# Gallus gallus Surfeit locus protein 1 (SURF1) [Q800L1]

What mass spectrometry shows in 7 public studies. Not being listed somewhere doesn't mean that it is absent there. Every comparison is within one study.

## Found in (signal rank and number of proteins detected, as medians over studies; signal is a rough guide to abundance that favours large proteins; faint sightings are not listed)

liver — rank 2400 of 5300 (1 study)
DF-1 cells — rank 1800 of 2800 (1 study)
midbrain — rank 2500 of 5800 (1 study)
DT40 cells — rank 2400 of 5100 (2 studies)
DF-1 cells (Gallus gallus with Infectious bursal disease virus) — rank 2000 of 2900 (1 study)
brain — rank 4000 of 6300 (1 study)

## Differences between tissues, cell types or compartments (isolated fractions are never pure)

migrasomes (trypsin) vs cell body, in Gallus gallus embryo cells: 1.9× higher (n=2)